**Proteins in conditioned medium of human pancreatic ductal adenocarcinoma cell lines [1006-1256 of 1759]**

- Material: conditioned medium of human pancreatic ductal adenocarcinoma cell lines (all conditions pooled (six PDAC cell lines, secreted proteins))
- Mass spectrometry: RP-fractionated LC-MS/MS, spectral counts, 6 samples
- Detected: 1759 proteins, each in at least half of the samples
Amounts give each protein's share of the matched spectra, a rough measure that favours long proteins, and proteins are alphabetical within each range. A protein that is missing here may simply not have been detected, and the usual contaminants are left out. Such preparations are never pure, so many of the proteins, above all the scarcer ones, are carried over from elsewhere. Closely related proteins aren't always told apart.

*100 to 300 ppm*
- ATP6V1A, V-type proton ATPase catalytic subunit A [P38606]
- CLDN3, Claudin-3 [O15551]
- MTDH, Protein LYRIC [Q86UE4]
- SART3, Spliceosome associated factor 3, U4/U6 recycling protein [Q15020]

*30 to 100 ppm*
- AACS, Acetoacetyl-CoA synthetase [Q86V21]
- AASDHPPT, L-aminoadipate-semialdehyde dehydrogenase-phosphopantetheinyl transferase [Q9NRN7]
- ABHD14B, Putative protein-lysine deacylase ABHD14B [Q96IU4]
- ACAD9, Complex I assembly factor ACAD9, mitochondrial [Q9H845]
- ACAT1, Acetyl-CoA acetyltransferase, mitochondrial [P24752]
- ACSL4, Long-chain-fatty-acid--CoA ligase 4 [O60488]
- ADAM19, Disintegrin and metalloproteinase domain-containing protein 19 [Q9H013]
- ADPRS, ADP-ribosylhydrolase ARH3 [Q9NX46]
- AGL, Glycogen debranching enzyme [P35573]
- AGR2, Anterior gradient protein 2 homolog [O95994]
- AK2, Adenylate kinase 2, mitochondrial [P54819]
- ANP32E, Acidic leucine-rich nuclear phosphoprotein 32 family member E [Q9BTT0]
- ANPEP, Aminopeptidase N [P15144]
- AP3D1, AP-3 complex subunit delta-1 [O14617]
- AREG, Amphiregulin [P15514]
- ARMT1, Damage-control phosphatase ARMT1 [Q9H993]
- ARPC2, Actin-related protein 2/3 complex subunit 2 [O15144]
- ATL2, Atlastin-2 [Q8NHH9]
- ATP13A1, Endoplasmic reticulum transmembrane helix translocase [Q9HD20]
- ATP2A3, Sarcoplasmic/endoplasmic reticulum calcium ATPase 3 [Q93084]
- ATP5PB, ATP synthase peripheral stalk subunit b, mitochondrial [P24539]
- ATP5PF, ATP synthase peripheral stalk subunit F6, mitochondrial [P18859]
- ATRN, Attractin [O75882]
- ATXN10, Ataxin-10 [Q9UBB4]
- B3GNT2, N-acetyllactosaminide beta-1,3-N-acetylglucosaminyltransferase 2 [Q9NY97]
- BANF1, Barrier-to-autointegration factor [O75531]
- BAX, Apoptosis regulator BAX [Q07812]
- BCAT1, Branched-chain-amino-acid aminotransferase, cytosolic [P54687]
- BROX, BRO1 domain-containing protein BROX [Q5VW32]
- C4A, Complement C4-A [P0C0L4]
- CAPZA1, F-actin-capping protein subunit alpha-1 [P52907]
- CAPZA2, F-actin-capping protein subunit alpha-2 [P47755]
- CARHSP1, Calcium-regulated heat-stable protein 1 [Q9Y2V2]
- CAV2, Caveolin-2 [P51636]
- CD151, CD151 antigen [P48509]
- CDH3, Cadherin-3 [P22223]
- CEACAM1, Cell adhesion molecule CEACAM1 [P13688]
- CES2, Cocaine esterase [O00748]
- CFD, Complement factor D [P00746]
- CKAP5, Cytoskeleton-associated protein 5 [Q14008]
- CLDND1, Claudin domain-containing protein 1 [Q9NY35]
- CLIP2, CAP-Gly domain-containing linker protein 2 [Q9UDT6]
- CLPTM1, Putative lipid scramblase CLPTM1 [O96005]
- CLPTM1L, Lipid scramblase CLPTM1L [Q96KA5]
- CORO1A, Coronin-1A [P31146]
- CRYZ, Quinone oxidoreductase [Q08257]
- CS, Citrate synthase, mitochondrial [O75390]
- CSRP1, Cysteine and glycine-rich protein 1 [P21291]
- CST4, Cystatin-S [P01036]
- CUX2, Homeobox protein cut-like 2 [O14529]
- CXADR, Coxsackievirus and adenovirus receptor [P78310]
- CYBA, Cytochrome b-245 light chain [P13498]
- CYFIP1, Cytoplasmic FMR1-interacting protein 1 [Q7L576]
- DAD1, Dolichyl-diphosphooligosaccharide--protein glycosyltransferase subunit DAD1 [P61803]
- DDTL, D-dopachrome decarboxylase-like protein [A6NHG4]
- DENR, Density-regulated protein [O43583]
- DFFA, DNA fragmentation factor subunit alpha [O00273]
- DKC1, H/ACA ribonucleoprotein complex subunit DKC1 [O60832]
- DNAJB1, DnaJ homolog subfamily B member 1 [P25685]
- DNAJC9, DnaJ homolog subfamily C member 9 [Q8WXX5]
- DNASE1L1, Deoxyribonuclease-1-like 1 [P49184]
- DNASE2, Deoxyribonuclease-2-alpha [O00115]
- DOT1L, Histone-lysine N-methyltransferase, H3 lysine-79 specific [Q8TEK3]
- ECI1, Enoyl-CoA delta isomerase 1, mitochondrial [P42126]
- EEF1A1, Elongation factor 1-alpha 1 [P68104]
- EFHD2, EF-hand domain-containing protein D2 [Q96C19]
- EHD4, EH domain-containing protein 4 [Q9H223]
- EIF2S3, Eukaryotic translation initiation factor 2 subunit 3 [P41091]
- EIF3G, Eukaryotic translation initiation factor 3 subunit G [O75821]
- EIF4G2, Eukaryotic translation initiation factor 4 gamma 2 [P78344]
- ENSA, Alpha-endosulfine [O43768]
- ERP29, Endoplasmic reticulum resident protein 29 [P30040]
- ESYT2, Extended synaptotagmin-2 [A0FGR8]
- FADS2, Acyl-CoA 6-desaturase [O95864]
- FAH, Fumarylacetoacetase [P16930]
- FAM234A, Protein FAM234A [Q9H0X4]
- FDFT1, Squalene synthase [P37268]
- FRAS1, Extracellular matrix organizing protein FRAS1 [Q86XX4]
- FUBP3, Far upstream element-binding protein 3 [Q96I24]
- GALC, Galactocerebrosidase [P54803]
- GALNS, N-acetylgalactosamine-6-sulfatase [P34059]
- GCNT3, Beta-1,3-galactosyl-O-glycosyl-glycoprotein beta-1,6-N-acetylglucosaminyltransferase 3 [O95395]
- GDA, Guanine deaminase [Q9Y2T3]
- GFUS, GDP-L-fucose synthase [Q13630]
- GGCT, Gamma-glutamylcyclotransferase [O75223]
- GLOD4, Glyoxalase domain-containing protein 4 [Q9HC38]
- GMFB, Glia maturation factor beta [P60983]
- GNPDA1, Glucosamine-6-phosphate deaminase 1 [P46926]
- GNPTG, N-acetylglucosamine-1-phosphotransferase subunit gamma [Q9UJJ9]
- GOLIM4, Golgi integral membrane protein 4 [O00461]
- GSTT1, Glutathione S-transferase theta-1 [P30711]
- H1-0, Histone H1.0 [P07305]
- HAGH, Hydroxyacylglutathione hydrolase, mitochondrial [Q16775]
- HEXIM1, Protein HEXIM1 [O94992]
- HMGA2, High mobility group protein HMGI-C [P52926]
- HMGN1, Non-histone chromosomal protein HMG-14 [P05114]
- HNRNPUL2, Heterogeneous nuclear ribonucleoprotein U-like protein 2 [Q1KMD3]
- HS3ST1, Heparan sulfate glucosamine 3-O-sulfotransferase 1 [O14792]
- HUWE1, E3 ubiquitin-protein ligase HUWE1 [Q7Z6Z7]
- IFI35, Interferon-induced 35 kDa protein [P80217]
- IL6ST, Interleukin-6 receptor subunit beta [P40189]
- IMMT, MICOS complex subunit MIC60 [Q16891]
- IPO11, Importin-11 [Q9UI26]
- KLK11, Kallikrein-11 [Q9UBX7]
- KPNA3, Importin subunit alpha-4 [O00505]
- LAP3, Cytosol aminopeptidase [P28838]
- LMO7, LIM domain only protein 7 [Q8WWI1]
- LONP1, Lon protease homolog, mitochondrial [P36776]
- LPCAT3, Lysophospholipid acyltransferase 5 [Q6P1A2]
- LRRC59, Leucine-rich repeat-containing protein 59 [Q96AG4]
- LTBP4, Latent-transforming growth factor beta-binding protein 4 [Q8N2S1]
- MAGOH, Protein mago nashi homolog [P61326]
- MARCKSL1, MARCKS-related protein [P49006]
- MCM3, DNA replication licensing factor MCM3 [P25205]
- MFGE8, Lactadherin [Q08431]
- MGAT1, Alpha-1,3-mannosyl-glycoprotein 2-beta-N-acetylglucosaminyltransferase [P26572]
- MIX23, Protein MIX23 [Q4VC31]
- MPST, 3-mercaptopyruvate sulfurtransferase [P25325]
- MSMO1, Methylsterol monooxygenase 1 [Q15800]
- MST1R, Macrophage-stimulating protein receptor [Q04912]
- MUC16, Mucin-16 [Q8WXI7]
- MXRA5, Matrix-remodeling-associated protein 5 [Q9NR99]
- MYRF, Myelin regulatory factor [Q9Y2G1]
- NAP1L4, Nucleosome assembly protein 1-like 4 [Q99733]
- NAT10, RNA cytidine acetyltransferase [Q9H0A0]
- NBL1, Neuroblastoma suppressor of tumorigenicity 1 [P41271]
- NCEH1, Neutral cholesterol ester hydrolase 1 [Q6PIU2]
- NOMO1, BOS complex subunit NOMO1 [Q15155]
- NONO, Non-POU domain-containing octamer-binding protein [Q15233]
- NPDC1, Neural proliferation differentiation and control protein 1 [Q9NQX5]
- NSDHL, Sterol-4-alpha-carboxylate 3-dehydrogenase, decarboxylating [Q15738]
- NSFL1C, NSFL1 cofactor p47 [Q9UNZ2]
- NSUN2, RNA cytosine C(5)-methyltransferase NSUN2 [Q08J23]
- NUCB2, Nucleobindin-2 [P80303]
- NUP160, Nuclear pore complex protein Nup160 [Q12769]
- NUTF2, Nuclear transport factor 2 [P61970]
- OAF, Out at first protein homolog [Q86UD1]
- PACSIN2, Protein kinase C and casein kinase substrate in neurons protein 2 [Q9UNF0]
- PAIP1, Polyadenylate-binding protein-interacting protein 1 [Q9H074]
- PDCD10, Programmed cell death protein 10 [Q9BUL8]
- PDCD6, Programmed cell death protein 6 [O75340]
- PDS5A, Sister chromatid cohesion protein PDS5 homolog A [Q29RF7]
- PDXK, Pyridoxal kinase [O00764]
- PFDN1, Prefoldin subunit 1 [O60925]
- PGM3, Phosphoacetylglucosamine mutase [O95394]
- PHGDH, D-3-phosphoglycerate dehydrogenase [O43175]
- POR, NADPH--cytochrome P450 reductase [P16435]
- PPP1R14B, Protein phosphatase 1 regulatory subunit 14B [Q96C90]
- PPP5C, Serine/threonine-protein phosphatase 5 [P53041]
- PRDX3, Thioredoxin-dependent peroxide reductase, mitochondrial [P30048]
- PRNP, Major prion protein [P04156]
- PRSS1, Serine protease 1 [P07477]
- PSMA6, Proteasome subunit alpha type-6 [P60900]
- PSMD11, 26S proteasome non-ATPase regulatory subunit 11 [O00231]
- PSMD3, 26S proteasome non-ATPase regulatory subunit 3 [O43242]
- PSME3, Proteasome activator complex subunit 3 [P61289]
- PTGFRN, Prostaglandin F2 receptor negative regulator [Q9P2B2]
- PXN, Paxillin [P49023]
- PYM1, Partner of Y14 and mago [Q9BRP8]
- QARS1, Glutamine--tRNA ligase [P47897]
- RAB21, Ras-related protein Rab-21 [Q9UL25]
- RAB27B, Ras-related protein Rab-27B [O00194]
- RAB5A, Ras-related protein Rab-5A [P20339]
- RAB6A, Ras-related protein Rab-6A [P20340]
- RABGAP1, Rab GTPase-activating protein 1 [Q9Y3P9]
- RALY, RNA-binding protein Raly [Q9UKM9]
- RAP2B, Ras-related protein Rap-2b [P61225]
- RCC1, Regulator of chromosome condensation [P18754]
- RO60, RNA-binding protein RO60 [P10155]
- RPL10, Large ribosomal subunit protein uL16 [P27635]
- RPL18, Large ribosomal subunit protein eL18 [Q07020]
- RPL23, Large ribosomal subunit protein uL14 [P62829]
- RPL29, Large ribosomal subunit protein eL29 [P47914]
- RPL38, Large ribosomal subunit protein eL38 [P63173]
- RPL7, Large ribosomal subunit protein uL30 [P18124]
- RPL7A, Large ribosomal subunit protein eL8 [P62424]
- RPL9, Large ribosomal subunit protein uL6 [P32969]
- RPS13, Small ribosomal subunit protein uS15 [P62277]
- RPS14, Small ribosomal subunit protein uS11 [P62263]
- RPS21, Small ribosomal subunit protein eS21 [P63220]
- RPS24, Small ribosomal subunit protein eS24 [P62847]
- RPS25, Small ribosomal subunit protein eS25 [P62851]
- RPS3A, Small ribosomal subunit protein eS1 [P61247]
- RPS4X, Small ribosomal subunit protein eS4, X isoform [P62701]
- RTN3, Reticulon-3 [O95197]
- S100A16, Protein S100-A16 [Q96FQ6]
- SCAMP1, Secretory carrier-associated membrane protein 1 [O15126]
- SEC63, Translocation protein SEC63 homolog [Q9UGP8]
- SEPTIN9, Septin-9 [Q9UHD8]
- SERPINH1, Serpin H1 [P50454]
- SF3A3, Splicing factor 3A subunit 3 [Q12874]
- SF3B4, Splicing factor 3B subunit 4 [Q15427]
- SGPP1, Sphingosine-1-phosphate phosphatase 1 [Q9BX95]
- SH3BGRL2, SH3 domain-binding glutamic acid-rich-like protein 2 [Q9UJC5]
- SKP1, S-phase kinase-associated protein 1 [P63208]
- SLC1A5, Neutral amino acid transporter B(0) [Q15758]
- SLC2A1, Solute carrier family 2, facilitated glucose transporter member 1 [P11166]
- SLC33A1, Acetyl-coenzyme A transporter 1 [O00400]
- SLC39A6, Zinc transporter ZIP6 [Q13433]
- SLC9A1, Sodium/hydrogen exchanger 1 [P19634]
- SMIM22, Small integral membrane protein 22 [K7EJ46]
- SMPDL3B, Acid sphingomyelinase-like phosphodiesterase 3b [Q92485]
- SNAP23, Synaptosomal-associated protein 23 [O00161]
- SNX2, Sorting nexin-2 [O60749]
- SORT1, Sortilin [Q99523]
- SRPX2, Sushi repeat-containing protein SRPX2 [O60687]
- SRRT, Serrate RNA effector molecule homolog [Q9BXP5]
- SRSF11, Serine/arginine-rich splicing factor 11 [Q05519]
- SRSF7, Serine/arginine-rich splicing factor 7 [Q16629]
- SSRP1, FACT complex subunit SSRP1 [Q08945]
- STAG2, Cohesin subunit SA-2 [Q8N3U4]
- STAT3, Signal transducer and activator of transcription 3 [P40763]
- STOM, Stomatin [P27105]
- SUN1, SUN domain-containing protein 1 [O94901]
- SUPT16H, FACT complex subunit SPT16 [Q9Y5B9]
- SYNGR2, Synaptogyrin-2 [O43760]
- TBC1D24, TBC1 domain family member 24 [Q9ULP9]
- THSD4, Thrombospondin type-1 domain-containing protein 4 [Q6ZMP0]
- TJP1, Tight junction protein 1 [Q07157]
- TM9SF3, Transmembrane 9 superfamily member 3 [Q9HD45]
- TMBIM1, Protein lifeguard 3 [Q969X1]
- TMC4, Voltage-gated chloride channel TMC4 [Q7Z404]
- TMED10, Transmembrane emp24 domain-containing protein 10 [P49755]
- TMED2, Transmembrane emp24 domain-containing protein 2 [Q15363]
- TPM1, Tropomyosin alpha-1 chain [P09493]
- TPM2, Tropomyosin beta chain [P07951]
- TPR, Nucleoprotein TPR [P12270]
- TRA2B, Transformer-2 protein homolog beta [P62995]
- TRPV2, Transient receptor potential cation channel subfamily V member 2 [Q9Y5S1]
- TSNAX, Translin-associated protein X [Q99598]
- TSPAN15, Tetraspanin-15 [O95858]
- TSPO, Translocator protein [P30536]
- TUBA4A, Tubulin alpha-4A chain [P68366]
- UAP1, UDP-N-acetylhexosamine pyrophosphorylase [Q16222]
- UFL1, E3 UFM1-protein ligase 1 [O94874]
- UFM1, Ubiquitin-fold modifier 1 [P61960]
- USP5, Ubiquitin carboxyl-terminal hydrolase 5 [P45974]
- VAMP8, Vesicle-associated membrane protein 8 [Q9BV40]
- VPS28, Vacuolar protein sorting-associated protein 28 homolog [Q9UK41]
- VPS4B, Vacuolar protein sorting-associated protein 4B [O75351]
- WASHC2A, WASH complex subunit 2A [Q641Q2]
- WFDC2, WAP four-disulfide core domain protein 2 [Q14508]
- WFS1, Wolframin [O76024]
- XPO5, Exportin-5 [Q9HAV4]
- XPO7, Exportin-7 [Q9UIA9]
- YIPF3, Protein YIPF3 [Q9GZM5]
- ZDHHC5, Palmitoyltransferase ZDHHC5 [Q9C0B5]